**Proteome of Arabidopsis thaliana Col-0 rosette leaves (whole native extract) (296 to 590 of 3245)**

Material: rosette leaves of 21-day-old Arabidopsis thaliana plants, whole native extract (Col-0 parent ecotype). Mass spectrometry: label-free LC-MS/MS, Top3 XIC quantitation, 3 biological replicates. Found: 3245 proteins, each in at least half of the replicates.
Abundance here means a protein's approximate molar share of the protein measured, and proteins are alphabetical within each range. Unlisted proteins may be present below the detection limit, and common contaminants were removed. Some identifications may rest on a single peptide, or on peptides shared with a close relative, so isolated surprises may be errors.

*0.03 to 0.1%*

| Symbol | Accession | Description |
| --- | --- | --- |
| AAE3 | Q9SMT7 | Oxalate--CoA ligase |
| ACO3 | Q9SIB9 | Aconitate hydratase 3, mitochondrial |
| ADH2 | Q96533 | Alcohol dehydrogenase class-3 |
| At1g68590 | Q9SX22 | Small ribosomal subunit protein cS23z |
| At3g52300 | Q9FT52 | ATP synthase subunit d, mitochondrial |
| At3g63540 | P82658 | Thylakoid lumenal 19 kDa protein, chloroplastic |
| At4g34450 | Q0WW26 | Coatomer subunit gamma |
| At5g28840 | Q93VR3 | GDP-mannose 3,5-epimerase |
| CAD9 | P42734 | Probable cinnamyl alcohol dehydrogenase 9 |
| CLPP4 | Q94B60 | ATP-dependent Clp protease proteolytic subunit 4, chloroplastic |
| CLPP5 | Q9S834 | ATP-dependent Clp protease proteolytic subunit 5, chloroplastic |
| COR15B | Q9SIN5 | Protein COLD-REGULATED 15B, chloroplastic |
| CRD1 | Q9M591 | Magnesium-protoporphyrin IX monomethyl ester [oxidative] cyclase, chloroplastic |
| CSD2 | O78310 | Superoxide dismutase [Cu-Zn] 2, chloroplastic |
| EBP1 | Q96327 | ERBB-3 BINDING PROTEIN 1 |
| EFTS | Q5XF75 | Elongation factor Ts, mitochondrial |
| GLYR1 | Q9LSV0 | Glyoxylate/succinic semialdehyde reductase 1 |
| GWD1 | Q9SAC6 | Alpha-glucan water dikinase 1, chloroplastic |
| HEMB1 | Q9SFH9 | Delta-aminolevulinic acid dehydratase 1, chloroplastic |
| IIL1 | Q94AR8 | 3-isopropylmalate dehydratase large subunit, chloroplastic |
| KAS1 | P52410 | 3-oxoacyl-[acyl-carrier-protein] synthase I, chloroplastic |
| MPA1 | Q8H0S9 | Puromycin-sensitive aminopeptidase |
| PAT | Q9SIE1 | Bifunctional aspartate aminotransferase and glutamate/aspartate-prephenate aminotransferase |
| PDIL1-1 | Q9XI01 | Protein disulfide isomerase-like 1-1 |
| petB | P56773 | Cytochrome b6 |
| PGMP | Q9SCY0 | Phosphoglucomutase, chloroplastic |
| PLDALPHA1 | Q38882 | Phospholipase D alpha 1 |
| RPL10A | Q93VT9 | Large ribosomal subunit protein uL16z |
| RPL18 | Q9SX68 | Large ribosomal subunit protein uL18c |
| RPL29 | Q9FJP3 | Large ribosomal subunit protein uL29c |
| RPL7AB | Q9LZH9 | Large ribosomal subunit protein eL8y |
| RPS16-1 | O65686 | Small ribosomal subunit protein bS16cy |
| RPS6B | P51430 | Small ribosomal subunit protein eS6y |
| RPS9 | Q9XJ27 | Small ribosomal subunit protein uS9c |
| STIC2 | O82230 | Nucleoid-associated protein At2g24020, chloroplastic |
| THIC | O82392 | Phosphomethylpyrimidine synthase, chloroplastic |
| VHA-C | Q9SDS7 | V-type proton ATPase subunit C |

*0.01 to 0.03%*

| Symbol | Accession | Protein |
| --- | --- | --- |
| ACO1 | Q42560 | Aconitate hydratase 1 |
| ACO2 | Q94A28 | Aconitate hydratase 2, mitochondrial |
| ACT7 | P53492 | Actin-7 |
| ADF3 | Q9ZSK4 | Actin-depolymerizing factor 3 |
| ADK1 | Q9SF85 | Adenosine kinase 1 |
| AED3 | O04496 | Aspartyl protease AED3 |
| AHA1 | P20649 | ATPase 1, plasma membrane-type |
| ALAAT1 | F4I7I0 | Alanine aminotransferase 1, mitochondrial |
| ALATS | P36428 | Alanine--tRNA ligase |
| ALDH2C4 | Q56YU0 | Aldehyde dehydrogenase family 2 member C4 |
| AMC4 | O64517 | Metacaspase-4 |
| APA1 | O65390 | Aspartic proteinase A1 |
| APS2 | Q43870 | ATP sulfurylase 2 |
| APXS | Q42592 | L-ascorbate peroxidase S, chloroplastic/mitochondrial |
| ARF1 | P36397 | ADP-ribosylation factor 1 |
| ASN2 | Q9LV77 | Asparagine synthetase [glutamine-hydrolyzing] 2 |
| ASP2 | P46645 | Aspartate aminotransferase, cytoplasmic isozyme 1 |
| At1g09640 | O04487 | Probable elongation factor 1-gamma 1 |
| At1g23190 | O49299 | Probable phosphoglucomutase, cytoplasmic 1 |
| At1g29880 | O23627 | Glycine--tRNA ligase, mitochondrial 1 |
| At1g30230 | P48006 | Elongation factor 1-delta 1 |
| At1g56190 | P50318 | Phosphoglycerate kinase 2, chloroplastic |
| At1g70730 | Q9SGC1 | Probable phosphoglucomutase, cytoplasmic 2 |
| At1g75680 | Q8LCP6 | Endoglucanase 10 |
| At2g19940 | Q93Z70 | Probable N-acetyl-gamma-glutamyl-phosphate reductase, chloroplastic |
| At2g45300 | P05466 | 3-phosphoshikimate 1-carboxyvinyltransferase, chloroplastic |
| At3g02730 | Q9XFH8 | Thioredoxin F1, chloroplastic |
| At3g11710 | Q9ZPI1 | Lysine--tRNA ligase, cytoplasmic |
| At3g13930 | Q8RWN9 | Dihydrolipoyllysine-residue acetyltransferase component 2 of pyruvate dehydrogenase complex, mitochondrial |
| At3g28270 | Q9LHD9 | UPF0496 protein At3g28270 |
| At3g61260 | Q9M2D8 | Uncharacterized protein At3g61260 |
| At3g62120 | Q9M1R2 | Proline--tRNA ligase, cytoplasmic |
| At4g10480 | Q9SZY1 | Nascent polypeptide-associated complex subunit alpha-like protein 4 |
| At4g22670 | Q93YR3 | FAM10 family protein At4g22670 |
| At5g06290 | Q9C5R8 | 2-Cys peroxiredoxin BAS1-like, chloroplastic |
| At5g07340 | Q38798 | Calnexin homolog 2 |
| At5g13450 | Q96251 | ATP synthase subunit O, mitochondrial |
| At5g19370 | Q93WI0 | Rhodanese-like/PpiC domain-containing protein 12, chloroplastic |
| At5g27470 | Q39230 | Serine--tRNA ligase, cytoplasmic |
| At5g39570 | Q9FKA5 | Uncharacterized protein At5g39570 |
| At5g52840 | Q9FLX7 | Probable NADH dehydrogenase [ubiquinone] 1 alpha subcomplex subunit 5, mitochondrial |
| At5g64030 | Q8L7V3 | Probable methyltransferase PMT26 |
| ATS1 | Q43307 | Glycerol-3-phosphate acyltransferase, chloroplastic |
| AVP1 | P31414 | Pyrophosphate-energized vacuolar membrane proton pump 1 |
| BAM3 | O23553 | Beta-amylase 3, chloroplastic |
| BAS1 | Q96291 | 2-Cys peroxiredoxin BAS1, chloroplastic |
| BCA4 | Q94CE4 | Beta carbonic anhydrase 4 |
| BOU | Q93XM7 | Mitochondrial carnitine/acylcarnitine carrier-like protein |
| BTR1 | Q9LZ82 | Protein BTR1 |
| CAD7 | Q02971 | Cinnamyl alcohol dehydrogenase 7 |
| CAP1 | O65902 | Cyclase-associated protein 1 |
| CCH | O82089 | Copper transport protein CCH |
| CCT1 | P28769 | T-complex protein 1 subunit alpha |
| CCT3 | Q84WV1 | T-complex protein 1 subunit gamma |
| CDSP32 | Q9SGS4 | Thioredoxin-like protein CDSP32, chloroplastic |
| CHLD | Q9SJE1 | Magnesium-chelatase subunit ChlD, chloroplastic |
| CLPB3 | Q9LF37 | Chaperone protein ClpB3, chloroplastic |
| CLPR2 | Q9XJ36 | ATP-dependent Clp protease proteolytic subunit-related protein 2, chloroplastic |
| CLPR3 | Q8L770 | ATP-dependent Clp protease proteolytic subunit-related protein 3, chloroplastic |
| CLPR4 | Q8LB10 | ATP-dependent Clp protease proteolytic subunit-related protein 4, chloroplastic |
| CLPT1 | Q93WL3 | ATP-dependent Clp protease ATP-binding subunit CLPT1, chloroplastic |
| CLPT2 | Q8GW78 | ATP-dependent Clp protease ATP-binding subunit CLPT2, chloroplastic |
| COR47 | P31168 | Dehydrin COR47 |
| CORI3 | Q9SUR6 | Cystine lyase CORI3 |
| CP33 | Q39061 | RNA-binding protein CP33, chloroplastic |
| CPN10 | P34893 | 10 kDa chaperonin, mitochondrial |
| CPN10-2 | O80504 | 10 kDa chaperonin 2, chloroplastic |
| CPN60 | P29197 | Chaperonin CPN60, mitochondrial |
| CRT1 | O04151 | Calreticulin-1 |
| CSY4 | P20115 | Citrate synthase 4, mitochondrial |
| CURT1B | Q8LCA1 | Protein CURVATURE THYLAKOID 1B, chloroplastic |
| CYP18-3 | P34790 | Peptidyl-prolyl cis-trans isomerase CYP18-3 |
| CYP18-4 | Q42406 | Peptidyl-prolyl cis-trans isomerase CYP18-4 |
| CYS1 | Q945Q1 | Cysteine proteinase inhibitor 1 |
| CYTB5-E | Q42342 | Cytochrome b5 isoform E |
| DAP | Q93ZN9 | LL-diaminopimelate aminotransferase, chloroplastic |
| DEGP1 | O22609 | Protease Do-like 1, chloroplastic |
| DHAD | Q9LIR4 | Dihydroxy-acid dehydratase, chloroplastic |
| DHS2 | Q00218 | Phospho-2-dehydro-3-deoxyheptonate aldolase 2, chloroplastic |
| DPE2 | Q8RXD9 | 4-alpha-glucanotransferase DPE2 |
| DRP1A | P42697 | Phragmoplastin DRP1A |
| EIF(ISO)4G1 | Q93ZT6 | Eukaryotic translation initiation factor isoform 4G-1 |
| ELF5A-2 | Q93VP3 | Eukaryotic translation initiation factor 5A-2 |
| EMB1144 | P57720 | Chorismate synthase, chloroplastic |
| EMB2360 | P42770 | Glutathione reductase, chloroplastic |
| EMB2761 | F4IFC5 | Threonine--tRNA ligase, chloroplastic/mitochondrial 2 |
| EMB3003 | Q9C8P0 | Dihydrolipoyllysine-residue acetyltransferase component 5 of pyruvate dehydrogenase complex, chloroplastic |
| EMB86 | Q9FFC7 | Alanine--tRNA ligase, chloroplastic/mitochondrial |
| ERD10 | P42759 | Dehydrin ERD10 |
| FBA3 | Q9ZU52 | Fructose-bisphosphate aldolase 3, chloroplastic |
| FDH1 | Q9S7E4 | Formate dehydrogenase, chloroplastic/mitochondrial |
| FFC | P37107 | Signal recognition particle subunit SRP54, chloroplastic |
| FKBP16-3 | O22870 | Peptidyl-prolyl cis-trans isomerase FKBP16-3, chloroplastic |
| FLA8 | O22126 | Fasciclin-like arabinogalactan protein 8 |
| FLU | Q940U6 | Protein FLUORESCENT IN BLUE LIGHT, chloroplastic |
| FTSH5 | Q9FH02 | ATP-dependent zinc metalloprotease FTSH 5, chloroplastic |
| GDPDL1 | Q7Y208 | Glycerophosphodiester phosphodiesterase GDPDL1 |
| GEP | Q8VZF3 | Probable glutamyl endopeptidase, chloroplastic |
| GER3 | P94072 | Germin-like protein subfamily 3 member 3 |
| GLT1 | Q9LV03 | Glutamate synthase 1 [NADH], chloroplastic |
| GPX6 | O48646 | Probable phospholipid hydroperoxide glutathione peroxidase 6, mitochondrial |
| GRF10 | P48347 | 14-3-3-like protein GF14 epsilon |
| GRF2 | Q01525 | 14-3-3-like protein GF14 omega |
| GRF3 | P42644 | 14-3-3-like protein GF14 psi |
| GRF6 | P48349 | 14-3-3-like protein G-BOX factor 14 lambda |
| GRF9 | Q96299 | 14-3-3-like protein GF14 mu |
| GSA1 | P42799 | Glutamate-1-semialdehyde 2,1-aminomutase 1, chloroplastic |
| GSL-OH | Q9SKK4 | Probable 2-oxoacid dependent dioxygenase |
| GSTF10 | P42761 | Glutathione S-transferase F10 |
| GSTF2 | P46422 | Glutathione S-transferase F2 |
| GSTL3 | Q9LZ06 | Glutathione S-transferase L3 |
| GWD3 | Q6ZY51 | Phosphoglucan, water dikinase, chloroplastic |
| HCF101 | Q6STH5 | Fe-S cluster assembly factor HCF101, chloroplastic |
| HCF136 | O82660 | Photosystem II stability/assembly factor HCF136, chloroplastic |
| HEME1 | Q93ZB6 | Uroporphyrinogen decarboxylase 1, chloroplastic |
| HHL1 | Q8LDL0 | Protein HHL1, chloroplastic |
| HIRD11 | Q9SLJ2 | Dehydrin HIRD11 |
| HISN1A | Q9S762 | ATP phosphoribosyltransferase 1, chloroplastic |
| HOL1 | Q0WP12 | Thiocyanate methyltransferase 1 |
| HPR2 | Q9CA90 | Glyoxylate/hydroxypyruvate reductase A HPR2 |
| HSBP | Q8GW48 | Heat shock factor-binding protein |
| HSP70-9 | Q8GUM2 | Heat shock 70 kDa protein 9, mitochondrial |
| IMDH1 | Q9FMT1 | 3-isopropylmalate dehydrogenase 1, chloroplastic |
| ISPG | F4K0E8 | 4-hydroxy-3-methylbut-2-en-1-yl diphosphate synthase (ferredoxin), chloroplastic |
| LAP1 | P30184 | Leucine aminopeptidase 1 |
| LTA2 | Q9SQI8 | Dihydrolipoyllysine-residue acetyltransferase component 4 of pyruvate dehydrogenase complex, chloroplastic |
| LTP5 | Q9XFS7 | Non-specific lipid-transfer protein 5 |
| LTPG1 | Q9C7F7 | Non-specific lipid transfer protein GPI-anchored 1 |
| MFP1 | Q9LW85 | MAR-binding filament-like protein 1 |
| MLP328 | Q9ZVF3 | MLP-like protein 328 |
| MLP423 | Q93VR4 | MLP-like protein 423 |
| MOD1 | Q9SLA8 | Enoyl-[acyl-carrier-protein] reductase [NADH], chloroplastic |
| MP3 | Q9SK39 | Probable steroid-binding protein 3 |
| MPT3 | Q9FMU6 | Mitochondrial phosphate carrier protein 3, mitochondrial |
| MS2 | Q9SRV5 | 5-methyltetrahydropteroyltriglutamate--homocysteine methyltransferase 2 |
| MSD1 | O81235 | Superoxide dismutase [Mn] 1, mitochondrial |
| MSR4 | P54150 | Peptide methionine sulfoxide reductase A4, chloroplastic |
| MSRB2 | Q9C5C8 | Peptide methionine sulfoxide reductase B2, chloroplastic |
| MTHFR2 | O80585 | Methylenetetrahydrofolate reductase (NADH) 2 |
| NAA15 | Q8VZM1 | N-terminal acetyltransferase A complex auxiliary subunit NAA15 |
| NBP35 | Q8H1Q2 | Cytosolic Fe-S cluster assembly factor NBP35 |
| NDPK2 | O64903 | Nucleoside diphosphate kinase II, chloroplastic |
| NDPK3 | O49203 | Nucleoside diphosphate kinase III, chloroplastic/mitochondrial |
| NIA2 | P11035 | Nitrate reductase [NADH] 2 |
| NRS/ER | Q9LQ04 | Bifunctional dTDP-4-dehydrorhamnose 3,5-epimerase/dTDP-4-dehydrorhamnose reductase |
| OEP161 | Q9ZV24 | Outer envelope pore protein 16-1, chloroplastic |
| OHP2 | Q9FEC1 | Light-harvesting complex-like protein OHP2, chloroplastic |
| OMT1 | Q9FK25 | Flavone 3'-O-methyltransferase 1 |
| OVA6 | Q9FYR6 | Proline--tRNA ligase, chloroplastic/mitochondrial |
| PAB2 | P42731 | Polyadenylate-binding protein 2 |
| PAB4 | O22173 | Polyadenylate-binding protein 4 |
| PAB8 | Q9FXA2 | Polyadenylate-binding protein 8 |
| PAP8 | Q941D3 | Probable plastid-lipid-associated protein 8, chloroplastic |
| PBF1 | P42742 | Proteasome subunit beta type-1 |
| PDH-E1 ALPHA | O24457 | Pyruvate dehydrogenase E1 component subunit alpha-3, chloroplastic |
| PDH2 | Q38799 | Pyruvate dehydrogenase E1 component subunit beta-1, mitochondrial |
| PDIL1-4 | Q9FF55 | Protein disulfide isomerase-like 1-4 |
| PDX11 | O80448 | Pyridoxal 5'-phosphate synthase subunit PDX1.1 |
| PDX13 | Q8L940 | Pyridoxal 5'-phosphate synthase subunit PDX1.3 |
| PED1 | Q56WD9 | 3-ketoacyl-CoA thiolase 2, peroxisomal |
| PER34 | Q9SMU8 | Peroxidase 34 |
| PGD2 | Q9FWA3 | 6-phosphogluconate dehydrogenase, decarboxylating 2 |
| PGI1 | Q8H103 | Glucose-6-phosphate isomerase 1, chloroplastic |
| PGM2 | Q9M9K1 | Probable 2,3-bisphosphoglycerate-independent phosphoglycerate mutase 2 |
| PHS1 | Q9LIB2 | Alpha-glucan phosphorylase 1 |
| PIN1 | Q9SL42 | Peptidyl-prolyl cis-trans isomerase Pin1 |
| PIP2-1 | P43286 | Aquaporin PIP2-1 |
| PME3 | O49006 | Pectinesterase/pectinesterase inhibitor 3 |
| PMM | O80840 | Phosphomannomutase |
| POP2 | Q94CE5 | Gamma-aminobutyrate transaminase POP2, mitochondrial |
| PPD6 | Q9LXX5 | PsbP domain-containing protein 6, chloroplastic |
| PPI1 | O23144 | Proton pump-interactor 1 |
| PPL1 | P82538 | PsbP-like protein 1, chloroplastic |
| PRXIIB | Q9XEX2 | Peroxiredoxin-2B |
| PRXIIF | Q9M7T0 | Peroxiredoxin-2F, mitochondrial |
| PSAE2 | Q9S714 | Photosystem I reaction center subunit IV B, chloroplastic |
| psbF | P62095 | Cytochrome b559 subunit beta |
| PSRP5 | Q9LER7 | Large ribosomal subunit protein cL37 |
| RD21A | P43297 | Cysteine proteinase RD21A |
| RP1 | O49562 | Pyruvate, phosphate dikinase regulatory protein 1, chloroplastic |
| RPL10AB | P59230 | Large ribosomal subunit protein uL1y |
| RPL11B | P42794 | Large ribosomal subunit protein uL5y/uL5x/uL5w |
| RPL13AA | Q9SFU1 | Large ribosomal subunit protein uL13z |
| RPL13AB | Q9LRX8 | Large ribosomal subunit protein uL13y |
| rpl14 | P56792 | Large ribosomal subunit protein uL14c |
| RPL17 | Q9M385 | Large ribosomal subunit protein bL17c |
| RPL18AB | P51418 | Large ribosomal subunit protein eL20y |
| RPL18B | P42791 | Large ribosomal subunit protein eL18y |
| RPL19A | Q9SRX2 | Large ribosomal subunit protein eL19x |
| rpl20 | P56794 | Large ribosomal subunit protein bL20c |
| RPL21 | P51412 | Large ribosomal subunit protein bL21c |
| RPL21A | Q43291 | Large ribosomal subunit protein eL21z/eL21y |
| RPL22B | Q9M9W1 | Large ribosomal subunit protein eL22z |
| RPL22C | Q9FE58 | Large ribosomal subunit protein eL22y |
| RPL26A | P51414 | Large ribosomal subunit protein uL24z |
| RPL27C | P51419 | Large ribosomal subunit protein eL27x |
| RPL35A | Q9SF53 | Large ribosomal subunit protein uL29z |
| RPL38A | O22860 | Large ribosomal subunit protein eL38z/eL38y |
| RPL4A | Q9SF40 | Large ribosomal subunit protein uL4z |
| RPL6A | Q9FZ76 | Large ribosomal subunit protein eL6z |
| RPL8A | P46286 | Large ribosomal subunit protein uL2z |
| RPL9B | P49209 | Large ribosomal subunit protein uL6z/uL6y |
| RPN2 | Q93Z16 | Dolichyl-diphosphooligosaccharide--protein glycosyltransferase subunit 2 |
| RPP2B | Q9SLF7 | Large ribosomal subunit protein P2y |
| RPS10 | Q9LK61 | Small ribosomal subunit protein uS10c |
| RPS10B | Q9FFS8 | Small ribosomal subunit protein eS10y |
| RPS10C | Q9LTF2 | Small ribosomal subunit protein eS10x |
| RPS11A | P16181 | Small ribosomal subunit protein uS17z |
| rps12-A | P62126 | Small ribosomal subunit protein uS12cz/uS12cy |
| RPS12A | Q9S9P1 | Small ribosomal subunit protein eS12z |
| rps14 | P56804 | Small ribosomal subunit protein uS14c |
| RPS14A | Q9SIH0 | Small ribosomal subunit protein uS11z |
| rps15 | P56805 | Small ribosomal subunit protein uS15c |
| RPS17 | P16180 | Small ribosomal subunit protein uS17c |
| rps18 | P56807 | Small ribosomal subunit protein bS18c |
| rps19 | P56808 | Small ribosomal subunit protein uS19c |
| RPS19C | Q9FNP8 | Small ribosomal subunit protein eS19x |
| rps2 | P56797 | Small ribosomal subunit protein uS2c |
| RPS20A | P49200 | Small ribosomal subunit protein uS10z/uS10x |
| RPS20B | Q9STY6 | Small ribosomal subunit protein uS10y |
| RPS28A | Q9SR73 | Small ribosomal subunit protein eS28z/eS28y |
| RPS2A | Q8L8Y0 | Small ribosomal subunit protein uS5z |
| RPS30A | P49689 | Small ribosomal subunit protein eS30z/eS30y/eS30x |
| RPS3AA | Q9CAV0 | Small ribosomal subunit protein eS1z |
| RPS6 | Q8VY91 | Small ribosomal subunit protein bS6c |
| RPT2B | Q9SL67 | 26S proteasome regulatory subunit 4 homolog B |
| RPT3 | Q9SEI4 | 26S proteasome regulatory subunit 6B homolog |
| RPT5A | Q9SEI2 | 26S proteasome regulatory subunit 6A homolog A |
| SBP2 | Q93WN0 | Selenium-binding protein 2 |
| SDH | Q9FJ95 | Sorbitol dehydrogenase |
| SECA1 | Q9SYI0 | Protein translocase subunit SECA1, chloroplastic |
| SFGH | Q8LAS8 | S-formylglutathione hydrolase |
| SOX | Q9S850 | Sulfite oxidase |
| STN8 | Q9LZV4 | Serine/threonine-protein kinase STN8, chloroplastic |
| STR9 | O48529 | Rhodanese-like domain-containing protein 9, chloroplastic |
| SYT1 | Q9SKR2 | Synaptotagmin-1 |
| THFS | Q9SPK5 | Formate--tetrahydrofolate ligase |
| THRRS | O04630 | Threonine--tRNA ligase, mitochondrial 1 |
| TIF3A1 | Q9LD55 | Eukaryotic translation initiation factor 3 subunit A |
| TIF3C1 | O49160 | Eukaryotic translation initiation factor 3 subunit C |
| TIF3E1 | Q9C5Z3 | Eukaryotic translation initiation factor 3 subunit E |
| TIF3I1 | Q38884 | Eukaryotic translation initiation factor 3 subunit I |
| TL17 | P81760 | Thylakoid lumenal 17.4 kDa protein, chloroplastic |
| TOC159 | O81283 | Translocase of chloroplast 159, chloroplastic |
| TOC75-3 | Q9STE8 | Protein TOC75-3, chloroplastic |
| TPP2 | F4JVN6 | Tripeptidyl-peptidase 2 |
| TPT | Q9ZSR7 | Triose phosphate/phosphate translocator TPT, chloroplastic |
| TS1 | Q9S7B5 | Threonine synthase 1, chloroplastic |
| TSN2 | Q9FLT0 | Ribonuclease TUDOR 2 |
| TUBA5 | B9DHQ0 | Tubulin alpha-5 chain |
| UMK3 | O04905 | UMP-CMP kinase 3 |
| UPP | Q9M336 | Uracil phosphoribosyltransferase, chloroplastic |
| VDAC2 | Q9FJX3 | Mitochondrial outer membrane protein porin 2 |
| VHA-D | Q9XGM1 | V-type proton ATPase subunit D |
| VHA-G1 | O82628 | V-type proton ATPase subunit G1 |
| VIPP1 | O80796 | Membrane-associated protein VIPP1, chloroplastic |
| VTE3 | Q9LY74 | 2-methyl-6-phytyl-1,4-hydroquinone methyltransferase, chloroplastic |
| XTH4 | Q39099 | Xyloglucan endotransglucosylase/hydrolase protein 4 |